Title: Mus musculus Mucolipin-3 (Mcoln3)

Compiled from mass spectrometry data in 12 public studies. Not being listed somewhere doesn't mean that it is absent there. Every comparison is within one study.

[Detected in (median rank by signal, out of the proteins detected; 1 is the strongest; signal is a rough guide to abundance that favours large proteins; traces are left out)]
* liver-recruited macrophages	rank 2100 of 4600 (1 study)
* immortalized bone marrow-derived macrophages	rank 2600 of 6300 (1 study)
* spleen	rank 3300 of 8600 (2 studies, 2100 to 4400)
* BV-2 cells	rank 3200 of 7100 (2 studies, 2400 to 4000)
* somites	rank 4900 of 7500 (1 study)
* anterior presomitic mesoderm	rank 5000 of 7500 (1 study)
* posterior presomitic mesoderm	rank 5100 of 7400 (1 study)

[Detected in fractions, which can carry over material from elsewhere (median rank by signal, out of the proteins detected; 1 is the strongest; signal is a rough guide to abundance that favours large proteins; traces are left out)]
* B16-F1R2 cells, extracellular vesicles	rank 310 of 1500 (1 study)
* B16-F10 cells, extracellular vesicles	rank 380 of 1300 (1 study)

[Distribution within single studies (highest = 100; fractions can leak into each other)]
* fractions of neural stem cells: nucleus 100, whole 51, cytosol 26

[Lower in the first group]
* kidney of C57BL/6J mice; 4 weeks vs 1 week of age: 1.5× (n=10)

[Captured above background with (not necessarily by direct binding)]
* acyl-biotin exchange pull-downs from immortalized mouse bone marrow-derived macrophages; hydroxylamine-treated vs no-hydroxylamine control, untreated cells: quantified only in untreated HA+ (n=3)
* acyl-biotin exchange pull-downs from immortalized mouse bone marrow-derived macrophages; hydroxylamine-treated vs no-hydroxylamine control, LPS-stimulated cells: quantified only in LPS HA+ (n=3)

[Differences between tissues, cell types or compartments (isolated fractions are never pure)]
* mouse neural stem cells; nucleus vs whole cell input: 2× higher (n=4)
* mouse neural stem cells; nucleus vs cytosol: 3.8× higher (n=4)